Title: FAM234A Protein FAM234A in Bos taurus

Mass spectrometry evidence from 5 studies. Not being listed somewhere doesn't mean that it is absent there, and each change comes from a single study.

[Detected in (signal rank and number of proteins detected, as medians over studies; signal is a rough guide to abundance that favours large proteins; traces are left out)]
blastocyst  no. 1200 of 2000 (1 study)
kidney  no. 2000 of 5200 (1 study)
testis  no. 2400 of 4400 (1 study)
arcuate nucleus  no. 2600 of 4300 (1 study)

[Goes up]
primary bovine myoblast lines derived from skeletal muscle and expanded in culture | conventional differentiation medium vs undifferentiated myoblasts in myoblast medium | 1.9× (n=2)